**VIT_08s0007g03610 – monodehydroascorbate reductase (NADH), Vitis vinifera**

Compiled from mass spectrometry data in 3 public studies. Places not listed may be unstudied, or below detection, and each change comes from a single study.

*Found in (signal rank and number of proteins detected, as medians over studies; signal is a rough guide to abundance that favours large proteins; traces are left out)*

• leaf (Vitis vinifera with Grapevine red blotch virus) | no. 780 of 3000 (1 study)
• young leaf (Vitis vinifera with Grapevine red blotch virus) | no. 700 of 2400 (1 study)
• young leaf | no. 700 of 2400 (1 study)
• leaf | no. 830 of 2900 (1 study)
• berry skin | no. 570 of 1000 (1 study)
• leaf petiole (Vitis vinifera with Grapevine red blotch virus) | no. 1200 of 4000 (1 study)
• leaf petiole | no. 1300 of 3900 (1 study)

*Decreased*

• post-veraison vs pre-veraison, in berry mesocarp of Niagara Rosada grapevine: 2.4x (n=3)
• post-veraison vs veraison, in berry mesocarp of Niagara Rosada grapevine: 1.7x (n=3)